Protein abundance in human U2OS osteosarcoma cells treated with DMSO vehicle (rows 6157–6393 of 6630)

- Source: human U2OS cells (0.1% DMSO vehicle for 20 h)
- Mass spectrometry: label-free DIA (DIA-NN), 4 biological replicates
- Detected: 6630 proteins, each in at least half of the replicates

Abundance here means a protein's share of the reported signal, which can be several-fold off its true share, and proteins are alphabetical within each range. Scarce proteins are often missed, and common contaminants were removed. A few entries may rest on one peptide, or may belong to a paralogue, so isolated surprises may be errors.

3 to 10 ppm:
ABHD4; ABHD6; ACD; ADAT1; AEBP1; AGTPBP1; APOE; ARFGEF3; ARHGAP28; ARHGEF26; ARL8A; ARMCX6; ASPHD2; ATAD3B.
ATF2; ATF7; ATP13A3; ATXN7L3; B4GALT5; BLOC1S6; BLTP3B; BRI3; C19orf47; C1RL; C3orf38; CAAP1; CALHM5; CCDC152.
CCNDBP1; CDC7; CDK10; CDK17; CDK5RAP2; CDK8; CEP112; CGN; CHD6; CHEK2; CIZ1; CLIP4; CLOCK; CMIP.
CNRIP1; COA1; CORO2B; COX6A1; CPTP; CWC25; CYB561; CYB5R4; CYP2J2; DCAF11; DDHD2; DENND5A; DNMT3A; DOCK5.
DOLPP1; DTWD1; DYNC2I2; EFCAB14; EIF4EBP2; ELK1; ENTPD5; EPCAM; EVI5; FAHD2B; FAM234B; FANCG; FERMT1; FGF2.
FRMD4A; GAB1; GARRE1; GATAD1; GCC1; GDPD1; GIGYF1; GJA1; GNG4; GPX7; GTF2H3; GTF2H5; HAUS1; HELZ2.
HSCB; IFRD2; IFT122; ING5; IQSEC1; ITFG1; ITGB8; JMJD7; JOSD2; KAT5; KBTBD4; KDELR1; KDM1B; KIF13A.
KLHL22; KMT2D; LDAH; LETMD1; LIN28B; LRP10; LYZ; MAN1A2; MED7; MEX3C; MOB1B; MT-ND4; MTIF3; MTM1.
MTMR10; MTRES1; MVB12B; MYCBP2; NACA2; NAGLU; NAGPA; NDFIP1; NFAT5; NFATC4; NKIRAS2; NOP14; NSRP1; NUBPL.
NUDT17; NUP42; NUS1; OLFML3; ORMDL3; OSBPL6; PAGE1; PARP10; PATJ; PDSS2; PFKFB4; PHF12; PHF21A; PKMYT1.
PLCB2; PLPP6; PMAIP1; POGK; PPCDC; PPDPF; PRKAB2; RAB36; RAB39B; RAB3IL1; RALBP1; RALGPS2; RAP1GAP2; RAPGEF2.
RFXAP; RGPD5; RIC1; RNF34; RPAIN; RRP36; RSAD1; SAMD11; SDK2; SEMA4C; SEPHS2; SERPINB7; SESTD1; SETD2.
SFSWAP; SGO2; SH3RF1; SHROOM1; SLC25A17; SLC26A2; SLCO2A1; SMPD2; SOS1; SREBF1; SRRD; SS18L1; SSH1; STK11.
STK17A; STK38L; STXBP5; SYF2; TADA1; TADA2B; TAF1B; TAMM41; TBC1D2; TBC1D7; TCEAL1; TCEAL4; TCF4; TEPSIN.
TEX2; TFDP1; TMCO3; TMEM168; TMEM222; TMEM259; TMEM39B; TMLHE; TMPPE; TNFAIP2; TRAF1; TRAF3; TRAPPC8; TRDMT1.
TRMT11; TUBGCP5; TUFT1; TUSC2; UBE2J2; ULBP2; UNC13B; USP25; USP46; USP54; VAMP4; VLDLR; VPS41; VWA5B2.
WASHC2C; WDR19; WDR46; WDTC1; WWOX; ZBTB14; ZBTB33; ZBTB7B; ZDHHC2; ZFP64; ZNF462; ZNF740; ZSCAN31.